## Canis lupus ARMC1 (Armadillo repeat-containing protein 1)

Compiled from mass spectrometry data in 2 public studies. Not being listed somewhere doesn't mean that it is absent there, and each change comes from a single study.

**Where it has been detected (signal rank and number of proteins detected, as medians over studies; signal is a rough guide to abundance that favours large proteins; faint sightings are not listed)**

• endothelial colony-forming cells  rank 2500 of 7200 (1 study)

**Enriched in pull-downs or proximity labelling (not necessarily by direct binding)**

• anti-GFP pull-downs from MDCK-C7 cells expressing tagged human claudins or GFP | claudin 15 pull-down vs GFP alone | 2.1-fold (n=4)
• anti-GFP pull-downs from MDCK-C7 cells expressing tagged human claudins or GFP | claudin 18.1 pull-down vs GFP alone | quantified only in Claudin 18.1 (n=4)